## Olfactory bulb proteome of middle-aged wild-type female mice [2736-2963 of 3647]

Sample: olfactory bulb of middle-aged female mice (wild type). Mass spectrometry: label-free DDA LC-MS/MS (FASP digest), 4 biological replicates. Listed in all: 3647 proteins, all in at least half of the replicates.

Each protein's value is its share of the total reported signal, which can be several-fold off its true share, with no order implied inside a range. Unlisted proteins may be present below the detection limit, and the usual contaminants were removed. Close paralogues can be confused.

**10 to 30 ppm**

| gene name | protein id | protein |
| --- | --- | --- |
| Aamdc | Q8R0P4 | Mth938 domain-containing protein |
| Abcf1 | Q6P542 | ATP-binding cassette sub-family F member 1 |
| Acot1 | O55137 | Acyl-coenzyme A thioesterase 1 |
| Acsf3 | Q3URE1 | Malonate--CoA ligase ACSF3, mitochondrial |
| Akt3 | Q9WUA6 | RAC-gamma serine/threonine-protein kinase |
| Anpep | P97449 | Aminopeptidase N |
| Ap3m1 | Q9JKC8 | AP-3 complex subunit mu-1 |
| Apoa1 | Q00623 | Apolipoprotein A-I |
| Apod | P51910 | Apolipoprotein D |
| Arf5 | P84084 | ADP-ribosylation factor 5 |
| Arfgef2 | A2A5R2 | Brefeldin A-inhibited guanine nucleotide-exchange protein 2 |
| Arhgap17 | Q3UIA2 | Rho GTPase-activating protein 17 |
| Arhgef1 | Q61210 | Rho guanine nucleotide exchange factor 1 |
| Atp9a | O70228 | Probable phospholipid-transporting ATPase IIA |
| Avl9 | Q80U56 | Late secretory pathway protein AVL9 homolog |
| Bckdk | O55028 | Branched-chain alpha-ketoacid dehydrogenase kinase |
| Bcl2l1 | Q64373 | Bcl-2-like protein 1 |
| Btf3 | Q64152 | Transcription factor BTF3 |
| Bud31 | Q6PGH1 | Protein BUD31 homolog |
| Calb2 | Q08331 | Calretinin |
| Casp6 | O08738 | Caspase-6 |
| Cfap418 | Q3UJP5 | Cilia- and flagella-associated protein 418 |
| Cherp | Q8CGZ0 | Calcium homeostasis endoplasmic reticulum protein |
| Chn1 | Q91V57 | N-chimaerin |
| Cic | Q924A2 | Protein capicua homolog |
| Cmip | Q9D486 | C-Maf-inducing protein |
| Cnot1 | Q6ZQ08 | CCR4-NOT transcription complex subunit 1 |
| Col12a1 | Q60847 | Collagen alpha-1(XII) chain |
| Commd10 | Q8JZY2 | COMM domain-containing protein 10 |
| Copb1 | Q9JIF7 | Coatomer subunit beta |
| Coro2b | Q8BH44 | Coronin-2B |
| Cp | Q61147 | Ceruloplasmin |
| Cpne5 | Q8JZW4 | Copine-5 |
| Cpne7 | Q0VE82 | Copine-7 |
| Cpt1a | P97742 | Carnitine O-palmitoyltransferase 1, liver isoform |
| Cryzl1 | Q921W4 | Quinone oxidoreductase-like protein 1 |
| Csk | P41241 | Tyrosine-protein kinase CSK |
| Ctnna2 | Q61301 | Catenin alpha-2 |
| Ctsa | P16675 | Lysosomal protective protein |
| Cux1 | P53564 | Homeobox protein cut-like 1 |
| Cyp46a1 | Q9WVK8 | Cholesterol 24-hydroxylase |
| Czib | Q8BHG2 | CXXC motif containing zinc binding protein |
| Dap3 | Q9ER88 | Small ribosomal subunit protein mS29 |
| Dcaf7 | P61963 | DDB1- and CUL4-associated factor 7 |
| Dcakd | Q8BHC4 | Dephospho-CoA kinase domain-containing protein |
| Dclk1 | Q1EDH1 | non-specific serine/threonine protein kinase |
| Ddc | O88533 | Aromatic-L-amino-acid decarboxylase |
| Ddx20 | Q9JJY4 | Probable ATP-dependent RNA helicase DDX20 |
| Ddx21 | Q9JIK5 | Nucleolar RNA helicase 2 |
| Ddx23 | D3Z0M9 | Probable ATP-dependent RNA helicase DDX23 |
| Ddx6 | P54823 | Probable ATP-dependent RNA helicase DDX6 |
| Dgkg | Q91WG7 | Diacylglycerol kinase gamma |
| Dhdh | Q9DBB8 | Trans-1,2-dihydrobenzene-1,2-diol dehydrogenase |
| Dhodh | O35435 | Dihydroorotate dehydrogenase (quinone), mitochondrial |
| Dnajb5 | O89114 | DnaJ homolog subfamily B member 5 |
| Dnajc13 | G3X922 | DnaJ heat shock protein family (Hsp40) member C13 |
| Dnajc7 | Q9QYI3 | DnaJ homolog subfamily C member 7 |
| Drg2 | Q9QXB9 | Developmentally-regulated GTP-binding protein 2 |
| Dtx3 | Q80V91 | Probable E3 ubiquitin-protein ligase DTX3 |
| Dyrk1a | Q61214 | Dual specificity tyrosine-phosphorylation-regulated kinase 1A |
| Ecpas | Q6PDI5 | Proteasome adapter and scaffold protein ECM29 |
| Eefsec | Q9JHW4 | Selenocysteine-specific elongation factor |
| Efnb1 | P52795 | Ephrin-B1 |
| Eif3j1 | Q3UGC7 | Eukaryotic translation initiation factor 3 subunit J-A |
| Eif3l | Q8QZY1 | Eukaryotic translation initiation factor 3 subunit L |
| Eml4 | Q3UMY5 | Echinoderm microtubule-associated protein-like 4 |
| Enah | Q03173 | Protein enabled homolog |
| Exoc7 | O35250 | Exocyst complex component 7 |
| Fam114a2 | Q8VE88 | Protein FAM114A2 |
| Fam184a | E9PW83 | Family with sequence similarity 184, member A |
| Fbxo6 | Q9QZN4 | F-box only protein 6 |
| Fgg | Q8VCM7 | Fibrinogen gamma chain |
| Fip1l1 | Q9D824 | Pre-mRNA 3'-end-processing factor FIP1 |
| Fmnl2 | A2APV2 | Formin-like protein 2 |
| Fn1 | P11276 | Fibronectin |
| Fry | E9Q8I9 | Protein furry homolog |
| Fstl5 | Q8BFR2 | Follistatin-related protein 5 |
| Gatc | Q8CBY0 | Glutamyl-tRNA(Gln) amidotransferase subunit C, mitochondrial |
| Gcat | O88986 | 2-amino-3-ketobutyrate coenzyme A ligase, mitochondrial |
| Gcn1 | E9PVA8 | Stalled ribosome sensor GCN1 |
| Gga3 | Q8BMI3 | ADP-ribosylation factor-binding protein GGA3 |
| Gpcpd1 | Q8C0L9 | Glycerophosphocholine phosphodiesterase GPCPD1 |
| Grk6/Grk5 | O70293 | G protein-coupled receptor kinase 6 |
| Gstz1 | Q9WVL0 | Maleylacetoacetate isomerase |
| Gtf2f1 | Q3THK3 | General transcription factor IIF subunit 1 |
| Hebp1 | Q9R257 | Heme-binding protein 1 |
| Hmgb2 | P30681 | High mobility group protein B2 |
| Hmgcs1 | Q8JZK9 | Hydroxymethylglutaryl-CoA synthase, cytoplasmic |
| Ik | Q9Z1M8 | Protein Red |
| Ilvbl | Q8BU33 | 2-hydroxyacyl-CoA lyase 2 |
| Inf2 | Q0GNC1 | Inverted formin-2 |
| Irf2bp1 | Q8R3Y8 | Interferon regulatory factor 2-binding protein 1 |
| Katnal1 | Q8K0T4 | Katanin p60 ATPase-containing subunit A-like 1 |
| Kcnab3 | Q8VD73 | Potassium voltage-gated channel, shaker-related subfamily, beta member 3 |
| Lmcd1 | Q8VEE1 | LIM and cysteine-rich domains protein 1 |
| Lrsam1 | Q80ZI6 | E3 ubiquitin-protein ligase LRSAM1 |
| Macrod2 | Q3UYG8 | ADP-ribose glycohydrolase MACROD2 |
| Man2c1 | Q91W89 | Alpha-mannosidase 2C1 |
| Map3k7 | Q62073 | Mitogen-activated protein kinase kinase kinase 7 |
| Map9 | Q3TRR0 | Microtubule-associated protein 9 |
| Mapk10 | Q61831 | Mitogen-activated protein kinase 10 |
| Mast3 | Q3U214 | Microtubule-associated serine/threonine-protein kinase 3 |
| Mbd2 | Q9Z2E1 | Methyl-CpG-binding domain protein 2 |
| Mbnl2 | Q8C181 | Muscleblind-like protein 2 |
| Mef2c | Q8CFN5 | Myocyte-specific enhancer factor 2C |
| Mef2d | Q63943 | Myocyte-specific enhancer factor 2D |
| Metap1 | Q8BP48 | Methionine aminopeptidase 1 |
| Mix23 | Q8R3Q6 | Protein MIX23 |
| Mrpl10 | Q3TBW2 | Large ribosomal subunit protein uL10m |
| Mrpl18 | Q9CQL5 | Large ribosomal subunit protein uL18m |
| Mrpl21 | Q9D1N9 | Large ribosomal subunit protein bL21m |
| Mrpl28 | Q9D1B9 | Large ribosomal subunit protein bL28m |
| Mrpl40 | Q9Z2Q5 | Large ribosomal subunit protein mL40 |
| Mrpl46 | Q9EQI8 | Large ribosomal subunit protein mL46 |
| Mrps22 | Q9CXW2 | Small ribosomal subunit protein mS22 |
| Msrb2 | Q78J03 | Methionine-R-sulfoxide reductase B2, mitochondrial |
| Mtmr7 | Q9Z2C9 | Phosphatidylinositol-3-phosphate phosphatase MTMR7 |
| Mtrex | Q9CZU3 | Exosome RNA helicase MTR4 |
| Mylk | Q6PDN3 | Myosin light chain kinase, smooth muscle |
| Nae1 | Q8VBW6 | NEDD8-activating enzyme E1 regulatory subunit |
| Nans | Q99J77 | N-acetylneuraminate-9-phosphate synthase |
| Nasp | Q99MD9 | Nuclear autoantigenic sperm protein |
| Nat14 | Q8BVG8 | Probable N-acetyltransferase 14 |
| Nbdy | A0A0N4SUI7 | Negative regulator of P-body association |
| Ncbp3 | Q8BZR9 | Nuclear cap-binding protein subunit 3 |
| Ndufaf3 | Q9JKL4 | NADH dehydrogenase [ubiquinone] 1 alpha subcomplex assembly factor 3 |
| Ndufaf5 | A2APY7 | Arginine-hydroxylase NDUFAF5, mitochondrial |
| Nedd4l | Q8CFI0 | E3 ubiquitin-protein ligase NEDD4-like |
| Nhlrc2 | Q8BZW8 | NHL repeat-containing protein 2 |
| Nme3 | Q9WV85 | Nucleoside diphosphate kinase 3 |
| Nop58 | Q6DFW4 | Nucleolar protein 58 |
| Npl | Q9DCJ9 | N-acetylneuraminate lyase |
| Nt5dc3 | Q3UHB1 | 5'-nucleotidase domain-containing protein 3 |
| Nudcd2 | Q9CQ48 | NudC domain-containing protein 2 |
| Nup107 | Q8BH74 | Nuclear pore complex protein Nup107 |
| Osbpl9 | A2A8Z1 | Oxysterol-binding protein-related protein 9 |
| Osgep | Q8BWU5 | tRNA N6-adenosine threonylcarbamoyltransferase |
| Pank4 | Q80YV4 | 4'-phosphopantetheine phosphatase |
| Pcna | P17918 | Proliferating cell nuclear antigen |
| Pdlim1 | O70400 | PDZ and LIM domain protein 1 |
| Pdlim4 | P70271 | PDZ and LIM domain protein 4 |
| Pds5a | Q6A026 | Sister chromatid cohesion protein PDS5 homolog A |
| Pgam2 | O70250 | Phosphoglycerate mutase 2 |
| Pgm2l1 | Q8CAA7 | Glucose 1,6-bisphosphate synthase |
| Plaa | P27612 | Phospholipase A-2-activating protein |
| Ppp1r13b | Q62415 | Apoptosis-stimulating of p53 protein 1 |
| Ppp1r16a | Q923M0 | Protein phosphatase 1 regulatory subunit 16A |
| Ppp1r3f | Q9JIG4 | Protein phosphatase 1 regulatory subunit 3F |
| Ppp2ca | P63330 | Serine/threonine-protein phosphatase 2A catalytic subunit alpha isoform |
| Psme2 | P97372 | Proteasome activator complex subunit 2 |
| Q8VE95 | Q8VE95 | UPF0598 protein C8orf82 homolog |
| R3hdm2 | Q80TM6 | R3H domain-containing protein 2 |
| Rab4b | Q91ZR1 | Ras-related protein Rab-4B |
| Rac3 | P60764 | Ras-related C3 botulinum toxin substrate 3 |
| Ralgapb | Q8BQZ4 | Ral GTPase-activating protein subunit beta |
| Ranbp2 | Q9ERU9 | E3 SUMO-protein ligase RanBP2 |
| Raph1 | F2Z3U3 | Ras association (RalGDS/AF-6) and pleckstrin homology domains 1 |
| Rasa1 | E9PYG6 | Ras GTPase-activating protein 1 |
| Rasgrf1 | P27671 | Ras-specific guanine nucleotide-releasing factor 1 |
| Rasgrp2 | Q9QUG9 | RAS guanyl-releasing protein 2 |
| Reep1 | Q8BGH4 | Receptor expression-enhancing protein 1 |
| Reps2 | Q80XA6 | RalBP1-associated Eps domain-containing protein 2 |
| Rexo2 | Q9D8S4 | Oligoribonuclease, mitochondrial |
| Rgs17 | Q9QZB0 | Regulator of G-protein signaling 17 |
| Rgs20 | Q9QZB1 | Regulator of G-protein signaling 20 |
| Rhot2 | Q8JZN7 | Mitochondrial Rho GTPase 2 |
| Rimbp2 | Q80U40 | RIMS-binding protein 2 |
| Rnf25 | Q9QZR0 | E3 ubiquitin-protein ligase RNF25 |
| Rnf40 | Q3U319 | E3 ubiquitin-protein ligase BRE1B |
| Rock2 | F8VPK5 | Rho-associated protein kinase |
| Rpl11 | Q9CXW4 | Large ribosomal subunit protein uL5 |
| RtcA | Q9D7H3 | RNA 3'-terminal phosphate cyclase |
| Rufy1 | Q8BIJ7 | RUN and FYVE domain-containing protein 1 |
| Sash1 | P59808 | SAM and SH3 domain-containing protein 1 |
| Scamp4 | Q9JKV5 | Secretory carrier-associated membrane protein 4 |
| Scfd1 | Q8BRF7 | Sec1 family domain-containing protein 1 |
| Scp2 | P32020 | Sterol carrier protein 2 |
| Scrib | Q80U72 | Protein scribble homolog |
| Sdhaf2 | Q8C6I2 | Succinate dehydrogenase assembly factor 2, mitochondrial |
| Septin4 | P28661 | Septin-4 |
| Serpine2 | Q07235 | Glia-derived nexin |
| Slc25a23 | Q6GQS1 | Mitochondrial adenyl nucleotide antiporter SLC25A23 |
| Slc30a1 | Q60738 | Proton-coupled zinc antiporter SLC30A1 |
| Slc6a17 | Q8BJI1 | Sodium-dependent neutral amino acid transporter SLC6A17 |
| Slc6a9 | P28571 | Sodium- and chloride-dependent glycine transporter 1 |
| Smap2 | Q7TN29 | Stromal membrane-associated protein 2 |
| Smarcb1 | Q9Z0H3 | SWI/SNF-related matrix-associated actin-dependent regulator of chromatin subfamily B member 1 |
| Smg9 | Q9DB90 | Nonsense-mediated mRNA decay factor SMG9 |
| Smim20 | D3Z7Q2 | Small integral membrane protein 20 |
| Snrnp40 | Q6PE01 | U5 small nuclear ribonucleoprotein 40 kDa protein |
| Snx4 | Q91YJ2 | Sorting nexin-4 |
| Sorcs2 | Q9EPR5 | VPS10 domain-containing receptor SorCS2 |
| Spag7 | Q7TNE3 | Sperm-associated antigen 7 |
| Sparcl1 | P70663 | SPARC-like protein 1 |
| Spred2 | Q924S7 | Sprouty-related, EVH1 domain-containing protein 2 |
| Spta1 | P08032 | Spectrin alpha chain, erythrocytic 1 |
| Srsf7 | Q8BL97 | Serine/arginine-rich splicing factor 7 |
| Stam | P70297 | Signal transducing adapter molecule 1 |
| Stk38l | Q7TSE6 | Serine/threonine-protein kinase 38-like |
| Supt5h | O55201 | Transcription elongation factor SPT5 |
| Supv3l1 | Q80YD1 | ATP-dependent RNA helicase SUPV3L1, mitochondrial |
| Syap1 | Q9D5V6 | Synapse-associated protein 1 |
| Tagln2 | Q9WVA4 | Transgelin-2 |
| Tamalin | Q9JJA9 | General receptor for phosphoinositides 1-associated scaffold protein |
| Tbc1d9b | Q5SVR0 | TBC1 domain family member 9B |
| Tbrg4 | Q91YM4 | FAST kinase domain-containing protein 4 |
| Tial1 | P70318 | Nucleolysin TIAR |
| Tigar | Q8BZA9 | Fructose-2,6-bisphosphatase TIGAR |
| Timm44 | O35857 | Mitochondrial import inner membrane translocase subunit TIM44 |
| Tmem177 | Q8BPE4 | Transmembrane protein 177 |
| Tmem43 | Q9DBS1 | Transmembrane protein 43 |
| Trappc11 | B2RXC1 | Trafficking protein particle complex subunit 11 |
| Trappc8 | E9PY51 | Trafficking protein particle complex 8 |
| Ttc38 | A3KMP2 | Tetratricopeptide repeat protein 38 |
| Tusc2 | Q9WVF8 | Tumor suppressor candidate 2 |
| Tut7 | Q5BLK4 | Terminal uridylyltransferase 7 |
| Uba6 | Q8C7R4 | Ubiquitin-like modifier-activating enzyme 6 |
| Ubac1 | Q8VDI7 | Ubiquitin-associated domain-containing protein 1 |
| Ubxn2b | Q0KL01 | UBX domain-containing protein 2B |
| Upf2 | A2AT37 | Regulator of nonsense transcripts 2 |
| Usp31 | E9Q6Y8 | Ubiquitin carboxyl-terminal hydrolase |
| Vps37c | Q8R105 | Vacuolar protein sorting-associated protein 37C |
| Wasf2 | Q8BH43 | Actin-binding protein WASF2 |
| Wdr19 | Q3UGF1 | WD repeat-containing protein 19 |
| Wnk2 | Q3UH66 | Serine/threonine-protein kinase WNK2 |
| Wtap | Q9ER69 | Pre-mRNA-splicing regulator WTAP |
| Xpo1 | Q6P5F9 | Exportin-1 |
| Zfr2 | E9Q5M4 | Zinc finger RNA binding protein 2 |